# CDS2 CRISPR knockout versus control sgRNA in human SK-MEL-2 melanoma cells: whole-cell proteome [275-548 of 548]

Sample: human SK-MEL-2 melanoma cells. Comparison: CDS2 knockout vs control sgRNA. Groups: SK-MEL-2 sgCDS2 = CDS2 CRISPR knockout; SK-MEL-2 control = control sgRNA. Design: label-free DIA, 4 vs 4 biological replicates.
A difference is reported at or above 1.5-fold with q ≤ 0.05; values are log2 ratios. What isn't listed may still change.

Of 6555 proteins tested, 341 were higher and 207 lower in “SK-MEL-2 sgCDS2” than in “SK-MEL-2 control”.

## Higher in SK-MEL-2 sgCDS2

| symbol | accession | protein | log2 fold change | same direction in |
| --- | --- | --- | --- | --- |
| GPR143 | P51810 | G-protein coupled receptor 143 | +0.9 | 4/4 |
| IFT20 | Q8IY31 | Intraflagellar transport protein 20 homolog | +0.9 | 4/4 |
| FDPS | P14324 | Farnesyl pyrophosphate synthase | +0.9 | 4/4 |
| QSOX1 | O00391 | Sulfhydryl oxidase 1 | +0.9 | 4/4 |
| B2M | P61769 | Beta-2-microglobulin | +0.9 | 4/4 |
| FAM216A | Q8WUB2 | Protein FAM216A | +0.9 | 4/4 |
| TAPBPL | Q9BX59 | Tapasin-related protein | +0.9 | 4/4 |
| SLC2A13 | Q96QE2 | Proton myo-inositol cotransporter | +0.9 | 4/4 |
| GRAMD4 | Q6IC98 | GRAM domain-containing protein 4 | +0.9 | 4/4 |
| SLC31A1 | O15431 | High affinity copper uptake protein 1 | +0.9 | 4/4 |
| KCNK10 | P57789 | Potassium channel subfamily K member 10 | +0.9 | 4/4 |
| FTH1 | P02794 | Ferritin heavy chain | +0.9 | 4/4 |
| NDFIP2 | Q9NV92 | NEDD4 family-interacting protein 2 | +0.9 | 4/4 |
| AREL1 | O15033 | Apoptosis-resistant E3 ubiquitin protein ligase 1 | +0.9 | 4/4 |
| EEIG2 | Q5T8I3 | EEIG family member 2 | +0.9 | 4/4 |
| B3GLCT | Q6Y288 | Beta-1,3-glucosyltransferase | +0.9 | 3/3 |
| PLEKHB2 | Q96CS7 | Pleckstrin homology domain-containing family B member 2 | +0.9 | 4/4 |
| SUCO | Q9UBS9 | SUN domain-containing ossification factor | +0.9 | 4/4 |
| APOBEC3G | Q9HC16 | DNA dC->dU-editing enzyme APOBEC-3G | +0.9 | 3/3 |
| TBC1D14 | Q9P2M4 | TBC1 domain family member 14 | +0.9 | 3/3 |
| RSRC2 | Q7L4I2 | Arginine/serine-rich coiled-coil protein 2 | +0.9 | 4/4 |
| ARGLU1 | Q9NWB6 | Arginine and glutamate-rich protein 1 | +0.9 | 4/4 |
| LUC7L3 | O95232 | Luc7-like protein 3 | +0.9 | 4/4 |
| HERPUD1 | Q15011 | Homocysteine-responsive endoplasmic reticulum-resident ubiquitin-like domain member 1 protein | +0.9 | 4/4 |
| DHDDS | Q86SQ9 | Dehydrodolichyl diphosphate synthase complex subunit DHDDS | +0.9 | 4/4 |
| DAG1 | Q14118 | Dystroglycan 1 | +0.9 | 4/4 |
| NIPSNAP1 | Q9BPW8 | Protein NipSnap homolog 1 | +0.9 | 4/4 |
| COMT | P21964 | Catechol O-methyltransferase | +0.9 | 4/4 |
| RUNX3 | Q13761 | Runt-related transcription factor 3 | +0.9 | 4/4 |
| CKAP4 | Q07065 | Cytoskeleton-associated protein 4 | +0.9 | 4/4 |
| PCYOX1L | Q8NBM8 | Prenylcysteine oxidase 1-like | +0.9 | 4/4 |
| MGST3 | O14880 | Glutathione S-transferase 3, mitochondrial | +0.9 | 4/4 |
| NFX1 | Q12986 | Transcriptional repressor NF-X1 | +0.8 | 4/4 |
| SEC11C | Q9BY50 | Signal peptidase complex catalytic subunit SEC11C | +0.8 | 4/4 |
| RABAC1 | Q9UI14 | Prenylated Rab acceptor protein 1 | +0.8 | 4/4 |
| PCK2 | Q16822 | Phosphoenolpyruvate carboxykinase [GTP], mitochondrial | +0.8 | 4/4 |
| CARD19 | Q96LW7 | Caspase recruitment domain-containing protein 19 | +0.8 | 4/4 |
| SNRPGP15/SNRPG | A8MWD9 | Putative small nuclear ribonucleoprotein G-like protein 15 | +0.8 | 4/4 |
| SCIN | Q9Y6U3 | Scinderin | +0.8 | 4/4 |
| CTHRC1 | Q96CG8 | Collagen triple helix repeat-containing protein 1 | +0.8 | 4/4 |
| CYP51A1 | Q16850 | Lanosterol 14-alpha demethylase | +0.8 | 4/4 |
| LRP10 | Q7Z4F1 | Low-density lipoprotein receptor-related protein 10 | +0.8 | 4/4 |
| RHOB | P62745 | Rho-related GTP-binding protein RhoB | +0.8 | 4/4 |
| CST3 | P01034 | Cystatin-C | +0.8 | 4/4 |
| TUBB3 | Q13509 | Tubulin beta-3 chain | +0.8 | 4/4 |
| SREK1 | Q8WXA9 | Splicing regulatory glutamine/lysine-rich protein 1 | +0.8 | 4/4 |
| PHGDH | O43175 | D-3-phosphoglycerate dehydrogenase | +0.8 | 4/4 |
| BLTP2 | Q14667 | Bridge-like lipid transfer protein family member 2 | +0.8 | 4/4 |
| MAP1LC3B2/MAP1LC3B | A6NCE7 | Microtubule-associated protein 1 light chain 3 beta 2 | +0.8 | 4/4 |
| NDUFA6 | P56556 | NADH dehydrogenase [ubiquinone] 1 alpha subcomplex subunit 6 | +0.8 | 4/4 |
| NEU1 | Q99519 | Sialidase-1 | +0.8 | 4/4 |
| CPQ | Q9Y646 | Carboxypeptidase Q | +0.8 | 4/4 |
| ATP11B | Q9Y2G3 | Phospholipid-transporting ATPase IF | +0.8 | 4/4 |
| TRIM47 | Q96LD4 | E3 ubiquitin-protein ligase TRIM47 | +0.8 | 4/4 |
| IFRD1 | O00458 | Interferon-related developmental regulator 1 | +0.8 | 4/4 |
| ME1 | P48163 | NADP-dependent malic enzyme | +0.8 | 4/4 |
| MICOS10 | Q5TGZ0 | MICOS complex subunit MIC10 | +0.8 | 4/4 |
| USP20 | Q9Y2K6 | Ubiquitin carboxyl-terminal hydrolase 20 | +0.8 | 4/4 |
| FAM210B | Q96KR6 | Protein FAM210B, mitochondrial | +0.8 | 4/4 |
| PIK3CD | O00329 | Phosphatidylinositol 4,5-bisphosphate 3-kinase catalytic subunit delta isoform | +0.8 | 4/4 |
| TMEM177 | Q53S58 | Transmembrane protein 177 | +0.8 | 4/4 |
| MFGE8 | Q08431 | Lactadherin | +0.8 | 4/4 |
| MAPKAPK3 | Q16644 | MAP kinase-activated protein kinase 3 | +0.8 | 4/4 |
| SMPD2 | O60906 | Sphingomyelin phosphodiesterase 2 | +0.8 | 4/4 |
| SV2A | Q7L0J3 | Synaptic vesicle glycoprotein 2A | +0.8 | 4/4 |
| NSDHL | Q15738 | Sterol-4-alpha-carboxylate 3-dehydrogenase, decarboxylating | +0.8 | 4/4 |
| LGMN | Q99538 | Legumain | +0.8 | 4/4 |
| TMEM214 | Q6NUQ4 | Transmembrane protein 214 | +0.8 | 4/4 |
| IDH1 | O75874 | Isocitrate dehydrogenase [NADP] cytoplasmic | +0.8 | 4/4 |
| PLAT | P00750 | Tissue-type plasminogen activator | +0.8 | 4/4 |
| DDR2 | Q16832 | Discoidin domain-containing receptor 2 | +0.8 | 4/4 |
| ADIPOR1 | Q96A54 | Adiponectin receptor protein 1 | +0.8 | 4/4 |
| SLC1A3 | P43003 | Excitatory amino acid transporter 1 | +0.8 | 2/2 |
| OCIAD2 | Q56VL3 | OCIA domain-containing protein 2 | +0.8 | 4/4 |
| TNFSF13B | Q9Y275 | Tumor necrosis factor ligand superfamily member 13B | +0.8 | 4/4 |
| RTN1 | Q16799 | Reticulon-1 | +0.8 | 3/3 |
| RNF149 | Q8NC42 | E3 ubiquitin-protein ligase RNF149 | +0.8 | 4/4 |
| NCOA4 | Q13772 | Nuclear receptor coactivator 4 | +0.8 | 4/4 |
| ACOX1 | Q15067 | Peroxisomal acyl-coenzyme A oxidase 1 | +0.8 | 4/4 |
| TMEM51 | Q9NW97 | Transmembrane protein 51 | +0.7 | 4/4 |
| DNASE2 | O00115 | Deoxyribonuclease-2-alpha | +0.7 | 4/4 |
| GLRX2 | Q9NS18 | Glutaredoxin-2, mitochondrial | +0.7 | 4/4 |
| HSPA13 | P48723 | Heat shock 70 kDa protein 13 | +0.7 | 4/4 |
| INIP | Q9NRY2 | SOSS complex subunit C | +0.7 | 4/4 |
| HSPA5 | P11021 | Endoplasmic reticulum chaperone BiP | +0.7 | 4/4 |
| PPIG | Q13427 | Peptidyl-prolyl cis-trans isomerase G | +0.7 | 4/4 |
| WARS1 | P23381 | Tryptophan--tRNA ligase, cytoplasmic | +0.7 | 4/4 |
| HSPA1A/HSPA1B | P0DMV8 | Heat shock 70 kDa protein 1A | +0.7 | 4/4 |
| UPP1 | Q16831 | Uridine phosphorylase 1 | +0.7 | 4/4 |
| ACLY | P53396 | ATP-citrate synthase | +0.7 | 4/4 |
| IL13RA2 | Q14627 | Interleukin-13 receptor subunit alpha-2 | +0.7 | 4/4 |
| MPC1 | Q9Y5U8 | Mitochondrial pyruvate carrier 1 | +0.7 | 4/4 |
| CCN2 | P29279 | CCN family member 2 | +0.7 | 4/4 |
| FLVCR1 | Q9Y5Y0 | Choline/ethanolamine transporter FLVCR1 | +0.7 | 4/4 |
| KCTD5 | Q9NXV2 | BTB/POZ domain-containing protein KCTD5 | +0.7 | 4/4 |
| ATL1 | Q8WXF7 | Atlastin-1 | +0.7 | 4/4 |
| NXF2/NXF5 | Q9GZY0 | Nuclear RNA export factor 2 | +0.7 | 4/4 |
| TOMM40L | Q969M1 | Mitochondrial import receptor subunit TOM40B | +0.7 | 4/4 |
| IDH2 | P48735 | Isocitrate dehydrogenase [NADP], mitochondrial | +0.7 | 4/4 |
| MAN2C1 | Q9NTJ4 | Alpha-mannosidase 2C1 | +0.7 | 4/4 |
| IREB2 | P48200 | Iron-responsive element-binding protein 2 | +0.7 | 4/4 |
| DYNLT1 | P63172 | Dynein light chain Tctex-type 1 | +0.7 | 4/4 |
| FTL | P02792 | Ferritin light chain | +0.7 | 4/4 |
| MVK | Q03426 | Mevalonate kinase | +0.7 | 4/4 |
| CD109 | Q6YHK3 | CD109 antigen | +0.7 | 4/4 |
| TFPI2 | P48307 | Tissue factor pathway inhibitor 2 | +0.7 | 4/4 |
| SDSL | Q96GA7 | Serine dehydratase-like | +0.7 | 4/4 |
| BCS1L | Q9Y276 | Mitochondrial chaperone BCS1 | +0.7 | 4/4 |
| CLMN | Q96JQ2 | Calmin | +0.7 | 4/4 |
| AKR1E2 | Q96JD6 | 1,5-anhydro-D-fructose reductase | +0.7 | 4/4 |
| KYNU | Q16719 | Kynureninase | +0.7 | 4/4 |
| PLGRKT | Q9HBL7 | Plasminogen receptor (KT) | +0.7 | 4/4 |
| SRSF4 | Q08170 | Serine/arginine-rich splicing factor 4 | +0.7 | 4/4 |
| MTFP1 | Q9UDX5 | Mitochondrial fission process protein 1 | +0.7 | 4/4 |
| TMSB10 | P63313 | Thymosin beta-10 | +0.7 | 4/4 |
| DNAJB9 | Q9UBS3 | DnaJ homolog subfamily B member 9 | +0.7 | 4/4 |
| RAB5IF | Q9BUV8 | GEL complex subunit OPTI | +0.7 | 4/4 |
| GCLM | P48507 | Glutamate--cysteine ligase regulatory subunit | +0.7 | 4/4 |
| PAIP2 | Q9BPZ3 | Polyadenylate-binding protein-interacting protein 2 | +0.7 | 4/4 |
| SNRPD3 | P62318 | Small nuclear ribonucleoprotein Sm D3 | +0.7 | 4/4 |
| RRAS2 | P62070 | Ras-related protein R-Ras2 | +0.7 | 4/4 |
| SDC4 | P31431 | Syndecan-4 | +0.7 | 4/4 |
| POM121C | A8CG34 | Nuclear envelope pore membrane protein POM 121C | +0.7 | 4/4 |
| EXD2 | Q9NVH0 | Exonuclease 3'-5' domain-containing protein 2 | +0.7 | 4/4 |
| NRP2 | O60462 | Neuropilin-2 | +0.7 | 4/4 |
| ECH1 | Q13011 | Delta(3,5)-Delta(2,4)-dienoyl-CoA isomerase, mitochondrial | +0.7 | 4/4 |
| GPT2 | Q8TD30 | Alanine aminotransferase 2 | +0.7 | 4/4 |
| TFE3 | P19532 | Transcription factor E3 | +0.7 | 4/4 |
| PNP | P00491 | Purine nucleoside phosphorylase | +0.7 | 4/4 |
| PHKA2 | P46019 | Phosphorylase b kinase regulatory subunit alpha, liver isoform | +0.7 | 4/4 |
| SLC25A1 | P53007 | Tricarboxylate transport protein, mitochondrial | +0.7 | 4/4 |
| MLPH | Q9BV36 | Melanophilin | +0.7 | 4/4 |
| PRDX1 | Q06830 | Peroxiredoxin-1 | +0.7 | 4/4 |
| G6PD | P11413 | Glucose-6-phosphate 1-dehydrogenase | +0.7 | 4/4 |
| TMX4 | Q9H1E5 | Thioredoxin-related transmembrane protein 4 | +0.7 | 4/4 |
| AKR1A1 | P14550 | Aldo-keto reductase family 1 member A1 | +0.7 | 4/4 |
| CAPG | P40121 | Macrophage-capping protein | +0.7 | 4/4 |
| JUNB | P17275 | Transcription factor JunB | +0.7 | 4/4 |
| FABP7 | O15540 | Fatty acid-binding protein, brain | +0.7 | 4/4 |
| SFXN2 | Q96NB2 | Sideroflexin-2 | +0.7 | 4/4 |
| SETDB2 | Q96T68 | Histone-lysine N-methyltransferase SETDB2 | +0.7 | 4/4 |
| PYCR2 | Q96C36 | Pyrroline-5-carboxylate reductase 2 | +0.7 | 4/4 |
| DENND2B | P78524 | DENN domain-containing protein 2B | +0.7 | 4/4 |
| TRPV2 | Q9Y5S1 | Transient receptor potential cation channel subfamily V member 2 | +0.7 | 4/4 |
| LYN | P07948 | Tyrosine-protein kinase Lyn | +0.6 | 4/4 |
| SRD5A3 | Q9H8P0 | Polyprenal reductase | +0.6 | 4/4 |
| RDH10 | Q8IZV5 | Retinol dehydrogenase 10 | +0.6 | 4/4 |
| NDRG2 | Q9UN36 | Protein NDRG2 | +0.6 | 4/4 |
| SENP5 | Q96HI0 | Sentrin-specific protease 5 | +0.6 | 4/4 |
| POMGNT2 | Q8NAT1 | Protein O-linked-mannose beta-1,4-N-acetylglucosaminyltransferase 2 | +0.6 | 4/4 |
| SDF2L1 | Q9HCN8 | Stromal cell-derived factor 2-like protein 1 | +0.6 | 4/4 |
| NFAT5 | O94916 | Nuclear factor of activated T-cells 5 | +0.6 | 4/4 |
| TNFAIP2 | Q03169 | Tumor necrosis factor alpha-induced protein 2 | +0.6 | 4/4 |
| CHP1 | Q99653 | Calcineurin B homologous protein 1 | +0.6 | 4/4 |
| HLA-C | P10321 | HLA class I histocompatibility antigen, C alpha chain | +0.6 | 4/4 |
| ZNF121/ZNF846/ZNF571/… | P58317 | Zinc finger protein 121 | +0.6 | 4/4 |
| BTN3A3/BTN3A1/BTN3A2 | O00478 | Butyrophilin subfamily 3 member A3 | +0.6 | 4/4 |
| IFT122 | Q9HBG6 | Intraflagellar transport protein 122 homolog | +0.6 | 4/4 |
| HMGCL | P35914 | Hydroxymethylglutaryl-CoA lyase, mitochondrial | +0.6 | 4/4 |
| DAP | P51397 | Death-associated protein 1 | +0.6 | 4/4 |
| NHLRC3 | Q5JS37 | NHL repeat-containing protein 3 | +0.6 | 4/4 |
| CEMIP2 | Q9UHN6 | Cell surface hyaluronidase CEMIP2 | +0.6 | 4/4 |
| PBXIP1 | Q96AQ6 | Pre-B-cell leukemia transcription factor-interacting protein 1 | +0.6 | 4/4 |
| RAB43 | Q86YS6 | Ras-related protein Rab-43 | +0.6 | 4/4 |
| PLD3 | Q8IV08 | 5'-3' exonuclease PLD3 | +0.6 | 4/4 |
| SPRY2 | O43597 | Protein sprouty homolog 2 | +0.6 | 4/4 |
| ACOT13 | Q9NPJ3 | Acyl-coenzyme A thioesterase 13 | +0.6 | 4/4 |
| HTATIP2 | Q9BUP3 | Protein HTATIP2 | +0.6 | 4/4 |
| TMEM30A | Q9NV96 | Cell cycle control protein 50A | +0.6 | 4/4 |
| GNPTAB | Q3T906 | N-acetylglucosamine-1-phosphotransferase subunits alpha/beta | +0.6 | 4/4 |
| PIR | O00625 | Pirin | +0.6 | 4/4 |
| REEP6 | Q96HR9 | Receptor expression-enhancing protein 6 | +0.6 | 4/4 |
| SH2B3 | Q9UQQ2 | SH2B adapter protein 3 | +0.6 | 4/4 |
| DHRS1 | Q96LJ7 | Dehydrogenase/reductase SDR family member 1 | +0.6 | 4/4 |
| GNAO1 | P09471 | Guanine nucleotide-binding protein G(o) subunit alpha | +0.6 | 4/4 |
| SDF2 | Q99470 | Stromal cell-derived factor 2 | +0.6 | 4/4 |
| ICAM1 | P05362 | Intercellular adhesion molecule 1 | +0.6 | 4/4 |
| PEG10 | Q86TG7 | Retrotransposon-derived protein PEG10 | +0.6 | 4/4 |
| ACAD11 | Q709F0 | Acyl-CoA dehydrogenase family member 11 | +0.6 | 4/4 |
| SPNS1 | Q9H2V7 | Protein spinster homolog 1 | +0.6 | 4/4 |
| CEACAM1 | P13688 | Cell adhesion molecule CEACAM1 | +0.6 | 4/4 |
| SLC25A44 | Q96H78 | Solute carrier family 25 member 44 | +0.6 | 4/4 |
| MSRB2 | Q9Y3D2 | Methionine-R-sulfoxide reductase B2, mitochondrial | +0.6 | 4/4 |
| ALDOA | P04075 | Fructose-bisphosphate aldolase A | +0.6 | 4/4 |
| RNASEL | Q05823 | 2-5A-dependent ribonuclease | +0.6 | 4/4 |
| ATAD3B | Q5T9A4 | ATPase family AAA domain-containing protein 3B | +0.6 | 4/4 |
| UGDH | O60701 | UDP-glucose 6-dehydrogenase | +0.6 | 4/4 |
| CA13 | Q8N1Q1 | Carbonic anhydrase 13 | +0.6 | 4/4 |
| SSR4 | P51571 | Translocon-associated protein subunit delta | +0.6 | 4/4 |
| BET1 | O15155 | BET1 homolog | +0.6 | 4/4 |
| HLA-B | P01889 | HLA class I histocompatibility antigen, B alpha chain | +0.6 | 4/4 |
| MPC2 | O95563 | Mitochondrial pyruvate carrier 2 | +0.6 | 4/4 |
| CDK13 | Q14004 | Cyclin-dependent kinase 13 | +0.6 | 4/4 |
| GARS1 | P41250 | Glycine--tRNA ligase | +0.6 | 4/4 |
| MOGS | Q13724 | Mannosyl-oligosaccharide glucosidase | +0.6 | 4/4 |
| PDXDC1 | Q6P996 | Pyridoxal-dependent decarboxylase domain-containing protein 1 | +0.6 | 4/4 |
| GSTZ1 | O43708 | Maleylacetoacetate isomerase | +0.6 | 4/4 |
| DBI | P07108 | Acyl-CoA-binding protein | +0.6 | 4/4 |
| CT45A8/CT45A9/CT45A2 | P0DMV1 | Cancer/testis antigen family 45 member A8 | +0.6 | 4/4 |

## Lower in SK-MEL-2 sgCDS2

| symbol | protein id | protein | log2 fold change | same direction in |
| --- | --- | --- | --- | --- |
| SLC35E1 | Q96K37 | Solute carrier family 35 member E1 | -0.7 | 3/3 |
| CALD1 | Q05682 | Caldesmon | -0.7 | 4/4 |
| CAVIN1 | Q6NZI2 | Caveolae-associated protein 1 | -0.7 | 4/4 |
| SUN2 | Q9UH99 | SUN domain-containing protein 2 | -0.7 | 4/4 |
| SLC19A1 | P41440 | Reduced folate transporter | -0.7 | 4/4 |
| IAH1 | Q2TAA2 | Isoamyl acetate-hydrolyzing esterase 1 homolog | -0.7 | 4/4 |
| PLSCR4 | Q9NRQ2 | Phospholipid scramblase 4 | -0.7 | 4/4 |
| NT5E | P21589 | 5'-nucleotidase | -0.7 | 4/4 |
| ABHD17B | Q5VST6 | Alpha/beta hydrolase domain-containing protein 17B | -0.7 | 4/4 |
| HDAC7 | Q8WUI4 | Histone deacetylase 7 | -0.7 | 4/4 |
| DHRS11 | Q6UWP2 | Dehydrogenase/reductase SDR family member 11 | -0.7 | 4/4 |
| MTUS1 | Q9ULD2 | Microtubule-associated tumor suppressor 1 | -0.7 | 4/4 |
| BRCA1 | P38398 | Breast cancer type 1 susceptibility protein | -0.7 | 4/4 |
| NPAT | Q14207 | Protein NPAT | -0.7 | 3/3 |
| AFAP1 | Q8N556 | Actin filament-associated protein 1 | -0.7 | 4/4 |
| PRAG1 | Q86YV5 | Inactive tyrosine-protein kinase PRAG1 | -0.7 | 4/4 |
| NTHL1 | P78549 | Endonuclease III-like protein 1 | -0.7 | 4/4 |
| POU3F2 | P20265 | POU domain, class 3, transcription factor 2 | -0.7 | 4/4 |
| USP22 | Q9UPT9 | Ubiquitin carboxyl-terminal hydrolase 22 | -0.7 | 4/4 |
| FUNDC2 | Q9BWH2 | FUN14 domain-containing protein 2 | -0.7 | 4/4 |
| CEBPZOS | A8MTT3 | Protein CEBPZOS | -0.7 | 2/2 |
| HELLS | Q9NRZ9 | Lymphoid-specific helicase | -0.7 | 4/4 |
| ATP1B1 | P05026 | Sodium/potassium-transporting ATPase subunit beta-1 | -0.7 | 4/4 |
| MRPL54 | Q6P161 | Large ribosomal subunit protein mL54 | -0.7 | 4/4 |
| APOL2 | Q9BQE5 | Apolipoprotein L2 | -0.7 | 4/4 |
| TEX30 | Q5JUR7 | Testis-expressed protein 30 | -0.7 | 4/4 |
| PTPRF | P10586 | Receptor-type tyrosine-protein phosphatase F | -0.7 | 4/4 |
| RHPN2 | Q8IUC4 | Rhophilin-2 | -0.6 | 4/4 |
| MACO1 | Q8N5G2 | Macoilin | -0.6 | 4/4 |
| TRIM26 | Q12899 | Tripartite motif-containing protein 26 | -0.6 | 4/4 |
| TMEM168 | Q9H0V1 | Transmembrane protein 168 | -0.6 | 4/4 |
| CRYBG1 | Q9Y4K1 | Beta/gamma crystallin domain-containing protein 1 | -0.6 | 4/4 |
| CCNC | P24863 | Cyclin-C | -0.6 | 4/4 |
| DONSON | Q9NYP3 | Protein downstream neighbor of Son | -0.6 | 4/4 |
| TUBGCP3 | Q96CW5 | Gamma-tubulin complex component 3 | -0.6 | 4/4 |
| ABCD3 | P28288 | ATP-binding cassette sub-family D member 3 | -0.6 | 4/4 |
| TPM2 | P07951 | Tropomyosin beta chain | -0.6 | 2/2 |
| SIPA1 | Q96FS4 | Signal-induced proliferation-associated protein 1 | -0.6 | 4/4 |
| C1orf198 | Q9H425 | Uncharacterized protein C1orf198 | -0.6 | 4/4 |
| L3HYPDH | Q96EM0 | Trans-3-hydroxy-L-proline dehydratase | -0.6 | 4/4 |
| CHID1 | Q9BWS9 | Chitinase domain-containing protein 1 | -0.6 | 4/4 |
| PKD2 | Q13563 | Polycystin-2 | -0.6 | 4/4 |
| GGA2 | Q9UJY4 | ADP-ribosylation factor-binding protein GGA2 | -0.6 | 4/4 |
| ECE1 | P42892 | Endothelin-converting enzyme 1 | -0.6 | 4/4 |
| LIMCH1 | Q9UPQ0 | LIM and calponin homology domains-containing protein 1 | -0.6 | 4/4 |
| PTTG1/PTTG2 | O95997 | Securin | -0.6 | 4/4 |
| IFIT3 | O14879 | Interferon-induced protein with tetratricopeptide repeats 3 | -0.6 | 4/4 |
| GPRC5B | Q9NZH0 | G-protein coupled receptor family C group 5 member B | -0.6 | 4/4 |
| KIF15 | Q9NS87 | Kinesin-like protein KIF15 | -0.6 | 4/4 |
| TMEM245 | Q9H330 | Transmembrane protein 245 | -0.6 | 4/4 |
| BUB1B | O60566 | Mitotic checkpoint serine/threonine-protein kinase BUB1 beta | -0.6 | 4/4 |
| ZDHHC5 | Q9C0B5 | Palmitoyltransferase ZDHHC5 | -0.6 | 4/4 |
| SPC25 | Q9HBM1 | Kinetochore protein Spc25 | -0.6 | 4/4 |
| CENPQ | Q7L2Z9 | Centromere protein Q | -0.6 | 3/3 |
| SP140L | Q9H930 | Nuclear body protein SP140-like protein | -0.6 | 4/4 |
| DCAF15 | Q66K64 | DDB1- and CUL4-associated factor 15 | -0.6 | 4/4 |
| NAT14 | Q8WUY8 | Probable N-acetyltransferase 14 | -0.6 | 4/4 |
| TMEM63A | O94886 | Mechanosensitive cation channel TMEM63A | -0.6 | 4/4 |
| RAD54B | Q9Y620 | DNA repair and recombination protein RAD54B | -0.6 | 4/4 |
| TDRP | Q86YL5 | Testis development-related protein | -0.6 | 4/4 |
| GINS4 | Q9BRT9 | DNA replication complex GINS protein SLD5 | -0.6 | 4/4 |
| RBMS2 | Q15434 | RNA-binding motif, single-stranded-interacting protein 2 | -0.6 | 4/4 |
| SPC24 | Q8NBT2 | Kinetochore protein Spc24 | -0.6 | 4/4 |
| REEP4 | Q9H6H4 | Receptor expression-enhancing protein 4 | -0.6 | 4/4 |
| CENPF | P49454 | Centromere protein F | -0.6 | 4/4 |
| PEX16 | Q9Y5Y5 | Peroxisomal membrane protein PEX16 | -0.6 | 4/4 |
| RAD18 | Q9NS91 | E3 ubiquitin-protein ligase RAD18 | -0.6 | 4/4 |
| SLC25A46 | Q96AG3 | Mitochondrial outer membrane protein SLC25A46 | -0.6 | 4/4 |
| QSOX2 | Q6ZRP7 | Sulfhydryl oxidase 2 | -0.6 | 4/4 |
| CKS2 | P33552 | Cyclin-dependent kinases regulatory subunit 2 | -0.6 | 4/4 |
| MARK2 | Q7KZI7 | Serine/threonine-protein kinase MARK2 | -0.6 | 4/4 |
| SPDL1 | Q96EA4 | Protein Spindly | -0.6 | 4/4 |
| OIP5 | O43482 | Protein Mis18-beta | -0.6 | 4/4 |
| PSRC1 | Q6PGN9 | Proline/serine-rich coiled-coil protein 1 | -0.6 | 4/4 |
| SLC2A1 | P11166 | Solute carrier family 2, facilitated glucose transporter member 1 | -0.6 | 4/4 |